## Mus musculus Med1 (Mediator of RNA polymerase II transcription subunit 1)

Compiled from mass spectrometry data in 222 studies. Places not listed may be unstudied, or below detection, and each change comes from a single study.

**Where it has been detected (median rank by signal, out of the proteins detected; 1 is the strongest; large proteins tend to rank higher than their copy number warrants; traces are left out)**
- naive CD4+ T cells; rank 950 of 4500 (1 study)
- head; rank 1200 of 5800 (1 study)
- E0771 cells; rank 1300 of 6000 (1 study)
- CGR8 cells; rank 1300 of 6000 (1 study)
- spermatocytes; rank 1600 of 7000 (1 study)
- embryo head; rank 1700 of 7400 (1 study)
- B16-F10 cells; rank 1800 of 7400 (1 study)
- round spermatids; rank 1600 of 6100 (2 studies, 1400 to 1800)
- KP-1 cells; rank 1300 of 3600 (1 study)
- MH22a cells; rank 1800 of 6300 (1 study)
- blood progenitor cells; rank 2100 of 8300 (1 study)
- primary myoblasts; rank 1700 of 5000 (2 studies, 530 to 2800)
- Th17 cells; rank 1900 of 6000 (1 study)
- KPK cells; rank 1500 of 3700 (1 study)
- mammary tumor cells; rank 1400 of 2700 (1 study)
- somites; rank 2300 of 7500 (1 study)
- cortical neurons (Mus musculus with West Nile virus); rank 1800 of 4800 (1 study)
- colon epithelial cells; rank 2200 of 6800 (3 studies, 2000 to 2600)
- astrocytes; rank 2300 of 6800 (2 studies, 310 to 4300)
- anterior presomitic mesoderm; rank 2400 of 7500 (1 study)
- gastruloids; rank 2000 of 5000 (1 study)
- LLC cells; rank 2100 of 5500 (1 study)
- bone marrow-derived macrophages; rank 2600 of 7800 (3 studies, 2100 to 2900)
- activated B cells; rank 2600 of 7800 (2 studies, 2400 to 2800)
- B cells; rank 2500 of 6800 (2 studies, 1900 to 3200)
- posterior presomitic mesoderm; rank 2700 of 7400 (1 study)
- Th2 cells; rank 2600 of 7200 (2 studies, 2100 to 3200)
- Hepa 1-6 cells; rank 2700 of 7800 (1 study)
- pancreatic cancer cells; rank 2600 of 7100 (1 study)
- preCFU-E bone marrow progenitors; rank 2100 of 4400 (1 study)
- T cells; rank 2600 of 6800 (2 studies, 1800 to 3400)
- embryo; rank 2400 of 5400 (2 studies, 1200 to 3500)
- preMegE bone marrow progenitors; rank 2100 of 4200 (1 study)
- cortical neurons; rank 2600 of 6200 (4 studies, 1500 to 4300)
- spermatogonia; rank 2500 of 5900 (2 studies, 1900 to 3200)
- spleen B cells; rank 2600 of 5900 (2 studies, 2300 to 2800)
- Ba/F3 cells; rank 2500 of 5300 (2 studies, 2400 to 2500)
- bone marrow inflammatory monocytes; rank 2800 of 6700 (1 study)
- MEF cells; rank 2400 of 5100 (1 study)
- forebrain excitatory neurons; rank 2300 of 4700 (1 study)
- ML-1 cells; rank 2900 of 7000 (1 study)
- MIN6 cells; rank 3200 of 8300 (1 study)
- MutuDC cells; rank 2800 of 6400 (1 study)
- neocortex; rank 2500 of 5100 (1 study)
- hippocampal neurons; rank 3200 of 8000 (1 study)
- CD4+ T cells; rank 3000 of 7100 (5 studies, 1900 to 4100)
- lymph node T cells; rank 3100 of 7000 (1 study)
- natural killer cells; rank 2500 of 4600 (1 study)
- CD8+ T cells; rank 3000 of 6800 (9 studies, middle half 2200 to 4200)
- embryonic cerebral cortex; rank 2900 of 6200 (2 studies, 2500 to 3200)
- NIH-3T3 cells; rank 3000 of 6800 (3 studies, 2900 to 3400)
- spinal cord neural stem cells; rank 2700 of 5400 (1 study)
- AML cells; rank 2800 of 5600 (1 study)
- retina; rank 2900 of 5900 (2 studies, 2400 to 3400)
- thymus; rank 3400 of 7900 (2 studies, 3200 to 3500)
- testis; rank 3500 of 8400 (3 studies, 2200 to 4200)
- cytotoxic T cells; rank 3100 of 6600 (5 studies, 3000 to 3800)
- Pfa1 cells; rank 2500 of 4100 (1 study)
- activated splenocytes; rank 2800 of 5000 (1 study)
- embryonic fibroblasts; rank 3200 of 6600 (16 studies, middle half 1900 to 3700)
- colon; rank 3800 of 9400 (2 studies, 2600 to 5000)
- immortalized bone marrow-derived macrophages; rank 2800 of 5100 (1 study)
- muscle stem cells; rank 3000 of 5900 (2 studies, 2800 to 3200)
- mIMCD-3 cells; rank 2800 of 5100 (2 studies, 2300 to 3300)
- spinal cord stem cell cultures; rank 2800 of 4900 (1 study)
- glomeruli; rank 3900 of 9700 (1 study)
- LM3 cells; rank 3000 of 5800 (1 study)
- embryonic stem cells; rank 2900 of 5300 (19 studies, middle half 2400 to 3100)
- naive CD8+ T cells; rank 2800 of 4700 (2 studies, 2600 to 2900)
- spinal cord macrophages; rank 3700 of 8400 (1 study)
- NSC-34 cells; rank 3200 of 6300 (1 study)
- full-grown oocytes; rank 2700 of 4200 (1 study)
- hepatoma cells; rank 3800 of 8600 (1 study)
- colon epithelium (Mus musculus with Citrobacter rodentium); rank 3400 of 6300 (1 study)
- podocytes; rank 3700 of 7400 (1 study)
- fibroblasts; rank 3400 of 6400 (2 studies, 2500 to 4400)
- N9 microglia; rank 3400 of 6300 (1 study)
- pluripotent stem cells; rank 3600 of 7000 (1 study)
- retinal progenitor cells; rank 3000 of 4700 (1 study)
- intestinal crypts; rank 2700 of 4100 (1 study)
- mini-oocytes; rank 3400 of 6000 (1 study)
- microglia; rank 3500 of 6300 (7 studies, 2700 to 5600)
- blastocyst; rank 2900 of 4200 (1 study)
- CLU177 cells; rank 2900 of 4100 (1 study)
- lung adenocarcinoma cells; rank 3300 of 5500 (1 study)
- kidney medullary cells; rank 2900 of 4200 (1 study)
- bone marrow; rank 3900 of 7600 (2 studies, 3600 to 4300)
- hippocampus; rank 3700 of 6500 (3 studies, 2700 to 5400)
- γδT17 cells; rank 3500 of 6100 (1 study)
- intestinal epithelial cells; rank 3900 of 7300 (1 study)
- cancer-associated fibroblasts; rank 3400 of 5500 (1 study)
- B16 cells; rank 3500 of 5600 (1 study)
- C2C12 cells; rank 3900 of 7200 (1 study)
- IMG microglial cells; rank 4100 of 7700 (2 studies)
- cerebellum; rank 3900 of 6700 (2 studies, 3500 to 4300)
- neuroblastoma tumor; rank 4400 of 8200 (2 studies, 4300 to 4400)
- cardiac outflow tract; rank 3800 of 6200 (1 study)
- cortical astrocytes; rank 3900 of 6500 (1 study)
- bEnd.3 cells; rank 3600 of 5600 (1 study)
- Neuro-2a cells; rank 4200 of 7200 (2 studies, 3300 to 5000)
- spleen; rank 4400 of 8100 (4 studies, 1200 to 5800)
- kidney; rank 4300 of 7500 (4 studies, 2900 to 5600)
- ovary; rank 4500 of 7900 (1 study)
- liver; rank 4500 of 7800 (8 studies, middle half 3700 to 5100)
- lung fibroblasts; rank 4300 of 7100 (1 study)
- BV-2 cells; rank 4000 of 6200 (3 studies, 3400 to 5500)
- paw skin; rank 4300 of 6900 (2 studies, 3400 to 5100)
- liver sinusoidal endothelial cells; rank 4200 of 6500 (1 study)
- RAW264.7 cells; rank 4100 of 6200 (1 study)
- pancreatic islets; rank 4900 of 8500 (2 studies, 4700 to 5000)
- striatum; rank 4600 of 7700 (2 studies, 4200 to 5100)
- forebrain; rank 4600 of 7600 (1 study)
- hepatocytes; rank 4700 of 7700 (2 studies, 4300 to 5000)
- lung; rank 5300 of 9100 (3 studies, 5000 to 5700)
- primary neurons; rank 5300 of 9200 (1 study)
- brain; rank 5200 of 8600 (4 studies, 4100 to 5400)
- brain endothelial cells; rank 4900 of 7200 (1 study)
- kidney glomerulus; rank 6100 of 8800 (1 study)

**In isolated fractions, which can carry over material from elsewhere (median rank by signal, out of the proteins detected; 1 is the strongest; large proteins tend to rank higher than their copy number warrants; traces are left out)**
- forebrain excitatory neurons, nucleus; rank 510 of 2100 (1 study)
- liver, pericentric heterochromatin; rank 580 of 2100 (1 study)
- C2C12 cells, nucleus; rank 1100 of 5800 (1 study)
- brain, pericentric heterochromatin; rank 780 of 2800 (1 study)
- embryonic stem cells, nucleus; rank 2000 of 6700 (1 study)

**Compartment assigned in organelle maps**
- nucleus, non-chromatin; E14TG2a cells
- nucleus; liver

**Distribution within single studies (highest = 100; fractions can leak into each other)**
- paw skin 100, dorsal root ganglion 36, dorsal spinal cord 15
- fractions of neural stem cells: nucleus 100, whole 48, cytosol 39

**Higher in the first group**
- anti-CD40 + IL-4 (40 h) vs naive [B cells purified from lymph nodes of adult C57BL/6 mice]: 1.7× (n=3)
- anti-IgM + anti-CD40 (40 h) vs naive [B cells purified from lymph nodes of adult C57BL/6 mice]: 1.5× (n=3)
- anti-IgM + anti-CD40 + IL-4 (40 h) vs naive [B cells purified from lymph nodes of adult C57BL/6 mice]: 1.7× (n=3)
- anti-IgM + IL-4 (40 h) vs naive [B cells purified from lymph nodes of adult C57BL/6 mice]: 1.7× (n=3)
- wild-type C. rodentium-attached cells (6 dpi) vs uninfected [EpCAM+ colonic epithelial cells sorted from distal colon of C57BL/6 mice]: 1.4× (n=3)
- CRM12 C. rodentium-attached cells (6 dpi) vs uninfected [EpCAM+ colonic epithelial cells sorted from distal colon of C57BL/6 mice]: 1.4× (n=3)
- wild-type Citrobacter rodentium infection vs uninfected [intestinal epithelial cells isolated from the colon of mice]: 1.5× (n=2)
- tirapazamine-resistant subline (kept in 5 µM tirapazamine) vs parental line [mouse MH22a hepatoma cells]: 1.3× (n=3)
- Pkp2 conditional knockout vs control [right ventricle of mice]: 1.4× (n=5)

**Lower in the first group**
- DSS colitis day 10 vs healthy [decellularized extracellular matrix of colon from mice]: 3.2× (n=5)
- DSS colitis day 80 vs healthy [decellularized extracellular matrix of colon from mice]: 5.1× (n=5)
- Lonp1 siRNA knockdown (48 h) vs non-targeting siRNA [immortalized mouse embryonic fibroblasts]: 1.5× (n=3)
- day 4 neutrophils vs day 0 progenitors, control cells [neutrophils differentiated from mouse Hoxb8 cells for 4 days vs mouse Hoxb8 cell-derived progenitors, before differentiation]: 1.6× (n=3)
- differentiated enterocyte-like state (Wnt inhibition with IWP-2) vs crypt-like state (Wnt stimulation with CHIR99021) [mini-gut organoids grown from mouse Lgr5+ intestinal stem cells in Matrigel]: 1.5× (n=3)
- Mycobacterium tuberculosis infection (MOI 5, 24 h) vs uninfected [J774.2 mouse macrophage cells]: 2.1× (n=3)
- 4 weeks vs 1 week of age [kidney of C57BL/6J mice]: 1.8× (n=10)
- Slc33a1 knockout with empty vector vs Slc33a1 cDNA add-back [Slc33a1 knockout KPK mouse lung cancer cells]: 1.4× (n=3)
- 4 weeks vs 1 week of age [liver of C57BL/6J mice]: 2.7× (n=10)
- hepatocyte Tsc1 knockout with RagA GTP vs wild type [livers of adult female mice after 24 h fasting]: 1.4× (n=4)
- osmotic stress (sucrose 450 mosm/L, 24 h) vs control medium, both mock transfected [mouse embryonic fibroblast (MEF) cells]: 1.9× (n=5)
- osmotic stress (sucrose 450 mosm/L, 24 h) vs control medium, both Bpgm knockdown [mouse embryonic fibroblast (MEF) cells]: 2.1× (n=5)
- 8F mini-oocytes (day 21) vs in vivo fully grown oocytes [oocyte-like cells (mini-oocytes) induced in culture from mouse embryonic stem cells vs fully grown oocytes collected from ovaries of mice]: 1.7× (n=3)
- 14-week-old vs 4-week-old females [sciatic nerve of C57BL/6J mice]: 9.7× (n=3)

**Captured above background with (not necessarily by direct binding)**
- MECP2 BioID pull-down vs luciferase BioID control [BioID streptavidin pull-downs from cultured mouse cortical neurons]: 2.9× (n=3)
- TAF3 reader-BASU pull-down vs nuclear BASU alone [streptavidin pull-downs of nuclear lysates from mouse embryonic stem cells expressing BASU-tagged constructs]: 2.2× (n=4)
- biotin-labelled p300 proximity pull-down vs no-biotin control [streptavidin pull-downs from mouse embryonic stem cells expressing a p300 proximity-labelling fusion]: quantified only in Plus biotin (n=6)
- BIN1 isoform 1-TurboID vs cytosolic TurboID proximity labeling [streptavidin pull-downs of TurboID-biotinylated proteins from mouse N2a neuroblastoma cells stably expressing TurboID, labelled with 50 µM biotin for 30 min]: 2.1× (n=3)

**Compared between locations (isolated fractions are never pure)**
- nucleus vs whole cell input [mouse neural stem cells]: 2.1× higher (n=4)
- nucleus vs cytosol [mouse neural stem cells]: 2.5× higher (n=4)

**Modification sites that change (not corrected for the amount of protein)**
- S1021 phosphorylation (Q925J9): ruxolitinib and EPO vs EPO alone, wild-type JAK2 [mouse Ba/F3 pro-B cells expressing JAK2]: 1.6× higher (n=4)
- S1021 phosphorylation (Q925J9): quizartinib (24 h) vs untreated [mouse Ba/F3 cells expressing FLT3-ITD with the insertion in the juxtamembrane domain]: 2.2× higher (n=4)
- S1157 phosphorylation (Q925J9): insulin (100 nM, 10 min) vs no insulin, in dexamethasone-treated cells [mouse 3T3-L1 adipocytes differentiated in culture]: 2× lower (n=4)
- S1157 phosphorylation (Q925J9): dexamethasone vs untreated, both insulin-stimulated [mouse 3T3-L1 adipocytes differentiated in culture]: 1.6× lower (n=4)
- S1158 phosphorylation (Q925J9): JAK2 V617F vs wild-type JAK2, both untreated [mouse Ba/F3 pro-B cells expressing JAK2]: 2× lower (n=4)
- S1158 phosphorylation (Q925J9): Ybx1 shRNA knockdown vs non-targeting shRNA [mouse Ba/F3 pro-B cells expressing JAK2 V617F]: 1.7× lower (n=4)
- S1194 phosphorylation (Q925J9): JAK2 V617F vs wild-type JAK2, both untreated [mouse Ba/F3 pro-B cells expressing JAK2]: 2.3× lower (n=4)
- S1194 phosphorylation (Q925J9): EPO vs untreated, wild-type JAK2 [mouse Ba/F3 pro-B cells expressing JAK2]: 1.9× lower (n=4)
- S1209 phosphorylation (Q925J9): insulin (100 nM, 10 min) vs no insulin, in MPQ-treated cells [mouse 3T3-L1 adipocytes differentiated in culture]: 1.7× higher (n=4)
- S1209 phosphorylation (Q925J9): dexamethasone vs untreated, both unstimulated [mouse 3T3-L1 adipocytes differentiated in culture]: 1.7× higher (n=4)
- S1209 phosphorylation (Q925J9): TNF vs untreated, both unstimulated [mouse 3T3-L1 adipocytes differentiated in culture]: 1.8× higher (n=4)
- S1209 phosphorylation (Q925J9): JAK2 V617F vs wild-type JAK2, both untreated [mouse Ba/F3 pro-B cells expressing JAK2]: 2.2× higher (n=4)
- S1225 phosphorylation (Q925J9): EPO vs untreated, wild-type JAK2 [mouse Ba/F3 pro-B cells expressing JAK2]: 2.6× lower (n=4)
- S1225 phosphorylation (Q925J9): MEK inhibitor vs DMSO [mouse Ba/F3 pro-B cells expressing JAK2 V617F]: quantified only in MEK inhibitor (n=4)
- S1373 phosphorylation (Q925J9): high KCl (56 mM, 5 min) vs low KCl (5.6 mM, 5 min) [cultured hippocampal neurons from mouse embryos (DIV21)]: 2× higher (n=4)
- S1403 phosphorylation (Q925J9): chronic insulin vs untreated, both insulin-stimulated [mouse 3T3-L1 adipocytes differentiated in culture]: 1.5× higher (n=4)
- S1403 phosphorylation (Q925J9): 4OHT induction of cRAF-ErT2 (2 h) vs non-induced, both with DMSO [Erk1-knockout, Erk2-null mouse embryonic stem cells expressing analogue-sensitive Erk2 Q103A and inducible cRAF-ErT2]: 1.6× lower (n=3)
- S1403 phosphorylation (Q925J9): day 3 vs day 1 after plating, Erk1 R84H [mouse NIH3T3 cell clones stably expressing human Erk1]: 3.6× lower (n=3)
- S1403 phosphorylation (Q925J9): BVD-523 vs no inhibitor, Erk1 R84S, day 3 [mouse NIH3T3 cell clones stably expressing human Erk1]: 1.8× lower (n=3)
- S1435 phosphorylation (Q925J9): BCNU and auranofin (2 h) vs untreated, both without insulin [3T3-L1 adipocytes differentiated in culture from fibroblasts]: 2.4× lower (n=4)
- S1435 phosphorylation (Q925J9): ruxolitinib and EPO vs EPO alone, wild-type JAK2 [mouse Ba/F3 pro-B cells expressing JAK2]: 2.2× higher (n=4)
- S1449 phosphorylation (Q925J9): JAK2 V617F vs wild-type JAK2, both untreated [mouse Ba/F3 pro-B cells expressing JAK2]: quantified only in WT untreated (n=4)
- S1465 phosphorylation (Q925J9): HBSS starvation (1 h) vs fed DMEM, in ULK1-re-expressing cells [ULK1/ULK2 double knockout mouse embryonic fibroblasts]: 1.6× lower (n=5)
- S1477 phosphorylation (Q925J9): HBSS starvation (1 h) vs fed DMEM, in ULK1-re-expressing cells [ULK1/ULK2 double knockout mouse embryonic fibroblasts]: 1.7× higher (n=5)
- S1481 phosphorylation (Q925J9): JAK2 V617F vs wild-type JAK2, both untreated [mouse Ba/F3 pro-B cells expressing JAK2]: 2.6× higher (n=4)
- S1481 phosphorylation (Q925J9): EPO vs untreated, wild-type JAK2 [mouse Ba/F3 pro-B cells expressing JAK2]: 1.7× higher (n=4)
- S1481 phosphorylation (Q925J9): ruxolitinib and EPO vs EPO alone, wild-type JAK2 [mouse Ba/F3 pro-B cells expressing JAK2]: 1.7× higher (n=4)
- S1481 phosphorylation (Q925J9): 32 °C vs 37 °C, both in 350 mOsm/l medium [quiescent primary lung fibroblasts from mice, grown to confluence in culture]: 1.4× higher (n=2)
- S1483 phosphorylation (Q925J9): JAK2 V617F vs wild-type JAK2, both untreated [mouse Ba/F3 pro-B cells expressing JAK2]: 2.4× higher (n=4)
- S1484 phosphorylation (Q925J9): JAK2 V617F vs wild-type JAK2, both untreated [mouse Ba/F3 pro-B cells expressing JAK2]: 3× higher (n=4)
- S1484 phosphorylation (Q925J9): EPO vs untreated, wild-type JAK2 [mouse Ba/F3 pro-B cells expressing JAK2]: 2.2× higher (n=4)
- S1484 phosphorylation (Q925J9): ruxolitinib and EPO vs EPO alone, wild-type JAK2 [mouse Ba/F3 pro-B cells expressing JAK2]: 1.9× higher (n=4)
- S1495 phosphorylation (Q925J9): TNF vs untreated, both insulin-stimulated [mouse 3T3-L1 adipocytes differentiated in culture]: 3.5× higher (n=4)
- S588 phosphorylation (Q925J9): insulin (100 nM, 10 min) vs no insulin, in MPQ-treated cells [mouse 3T3-L1 adipocytes differentiated in culture]: quantified only in MPQ insulin (n=4)
- S588 phosphorylation (Q925J9): high KCl (56 mM, 5 min) vs low KCl (5.6 mM, 5 min) [cultured hippocampal neurons from mouse embryos (DIV21)]: 2× higher (n=4)
- S671 phosphorylation (Q925J9): pilocarpine-induced status epilepticus vs mock treatment, both 4 h after, diazepam given to both [hippocampus of adult male C57BL/6N mice]: 1.4× lower (n=4)
- S770 phosphorylation (Q925J9): JAK2 V617F vs wild-type JAK2, both untreated [mouse Ba/F3 pro-B cells expressing JAK2]: 2.4× higher (n=4)
- S770 phosphorylation (Q925J9): EPO vs untreated, wild-type JAK2 [mouse Ba/F3 pro-B cells expressing JAK2]: 6.3× higher (n=4)
- S770 phosphorylation (Q925J9): ruxolitinib and EPO vs EPO alone, wild-type JAK2 [mouse Ba/F3 pro-B cells expressing JAK2]: 6.6× lower (n=4)
- S772 phosphorylation (Q925J9): ruxolitinib and EPO vs EPO alone, wild-type JAK2 [mouse Ba/F3 pro-B cells expressing JAK2]: 2× higher (n=4)
- S772 phosphorylation (Q925J9): MEK inhibitor vs DMSO [mouse Ba/F3 pro-B cells expressing JAK2 V617F]: 2.4× lower (n=4)
- S772 phosphorylation (Q925J9): 5 min of epiblast-like cell induction vs untreated [mouse embryonic stem cells (E14TG2a) differentiated towards epiblast-like cells]: 5× lower (n=4)
- S772 phosphorylation (Q925J9): 30 min of epiblast-like cell induction vs untreated [mouse embryonic stem cells (E14TG2a) differentiated towards epiblast-like cells]: 6.8× lower (n=4)
- S774 phosphorylation (Q925J9): EPO vs untreated, wild-type JAK2 [mouse Ba/F3 pro-B cells expressing JAK2]: 2.4× lower (n=4)
- S774 phosphorylation (Q925J9): MEK inhibitor vs DMSO [mouse Ba/F3 pro-B cells expressing JAK2 V617F]: 1.9× lower (n=4)
- S774 phosphorylation (Q925J9): 5 min of epiblast-like cell induction vs untreated [mouse embryonic stem cells (E14TG2a) differentiated towards epiblast-like cells]: 7.9× lower (n=4)
- S774 phosphorylation (Q925J9): 30 min of epiblast-like cell induction vs untreated [mouse embryonic stem cells (E14TG2a) differentiated towards epiblast-like cells]: 6.8× lower (n=4)
- S784 phosphorylation (Q925J9): EPO vs untreated, wild-type JAK2 [mouse Ba/F3 pro-B cells expressing JAK2]: 2.8× lower (n=4)
- S784 phosphorylation (Q925J9): ruxolitinib and EPO vs EPO alone, wild-type JAK2 [mouse Ba/F3 pro-B cells expressing JAK2]: 2.3× higher (n=4)
- S784 phosphorylation (Q925J9): MEK inhibitor vs DMSO [mouse Ba/F3 pro-B cells expressing JAK2 V617F]: 2.8× lower (n=4)
- S795 phosphorylation (Q925J9): EPO vs untreated, wild-type JAK2 [mouse Ba/F3 pro-B cells expressing JAK2]: quantified only in WT EPO (n=4)
- S795 phosphorylation (Q925J9): ruxolitinib and EPO vs EPO alone, wild-type JAK2 [mouse Ba/F3 pro-B cells expressing JAK2]: quantified only in WT EPO (n=4)
- S795 and/or T805 phosphorylation (Q925J9): 30 min of epiblast-like cell induction vs untreated [mouse embryonic stem cells (E14TG2a) differentiated towards epiblast-like cells]: quantified only in 30 min (n=4)
- T1032 phosphorylation (Q925J9): quizartinib (24 h) vs untreated [mouse Ba/F3 cells expressing FLT3-ITD with the insertion in the juxtamembrane domain]: 2.2× higher (n=4)
- T1051 phosphorylation (Q925J9): quizartinib (24 h) vs untreated [mouse Ba/F3 cells expressing FLT3-ITD with the insertion in the juxtamembrane domain]: 1.7× higher (n=4)
- T1051 phosphorylation (Q925J9): 24 h of epiblast-like cell induction vs untreated [mouse embryonic stem cells (E14TG2a) differentiated towards epiblast-like cells]: 2.9× lower (n=4)
- T1057 phosphorylation (Q925J9): ruxolitinib and EPO vs EPO alone, wild-type JAK2 [mouse Ba/F3 pro-B cells expressing JAK2]: quantified only in WT RUX+EPO (n=4)
- T1217 phosphorylation (Q925J9): insulin (100 nM, 10 min) vs no insulin, in MPQ-treated cells [mouse 3T3-L1 adipocytes differentiated in culture]: 1.7× higher (n=4)
- T1217 phosphorylation (Q925J9): dexamethasone vs untreated, both unstimulated [mouse 3T3-L1 adipocytes differentiated in culture]: 1.8× higher (n=4)
- T1217 phosphorylation (Q925J9): TNF vs untreated, both unstimulated [mouse 3T3-L1 adipocytes differentiated in culture]: 1.8× higher (n=4)
- T1217 phosphorylation (Q925J9): JAK2 V617F vs wild-type JAK2, both untreated [mouse Ba/F3 pro-B cells expressing JAK2]: 2.2× higher (n=4)
- T1217 phosphorylation (Q925J9): Ybx1 shRNA knockdown vs non-targeting shRNA [mouse Ba/F3 pro-B cells expressing JAK2 V617F]: 1.6× higher (n=4)
- T1442 phosphorylation (Q925J9): antimycin A vs untreated, both insulin-stimulated [mouse 3T3-L1 adipocytes differentiated in culture]: 2.7× lower (n=4)
- T805 phosphorylation (Q925J9): EPO vs untreated, wild-type JAK2 [mouse Ba/F3 pro-B cells expressing JAK2]: 3× higher (n=4)
- T805 phosphorylation (Q925J9): ruxolitinib and EPO vs EPO alone, wild-type JAK2 [mouse Ba/F3 pro-B cells expressing JAK2]: 3.6× lower (n=4)